# PI 22:5_20:4

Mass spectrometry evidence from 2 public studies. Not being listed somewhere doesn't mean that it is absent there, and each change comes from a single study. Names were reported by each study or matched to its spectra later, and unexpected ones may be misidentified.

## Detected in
* MIA PaCa-2 cells (Homo sapiens): 1 study
* bone marrow-derived macrophages (Mus musculus): 1 study

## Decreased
* bone marrow-derived macrophages from mice; LPS plus IFNγ vs untreated: 13x (n=4)